## Pseudomonas putida Site-determining protein (minD) [Q88M42]

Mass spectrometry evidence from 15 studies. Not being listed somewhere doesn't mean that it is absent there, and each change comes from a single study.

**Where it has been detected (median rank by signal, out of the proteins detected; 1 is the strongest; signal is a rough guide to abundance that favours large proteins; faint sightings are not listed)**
• cultured cells  rank 320 of 2000 (14 studies, middle half 270 to 350)

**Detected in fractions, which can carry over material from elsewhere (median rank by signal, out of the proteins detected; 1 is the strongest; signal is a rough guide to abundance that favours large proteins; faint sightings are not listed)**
• cultured cells, membranes  rank 180 of 2400 (1 study)

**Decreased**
• acetate vs glucose as carbon source — Pseudomonas putida KT2440 wild-type strain cultures — 1.6-fold (n=3)
• acetate-evolved clone vs parental strain, both grown in 100 mM acetate — genome-reduced Pseudomonas putida KT2440 SEM1.4 cells grown on acetate minimal medium — 2.2-fold (n=4)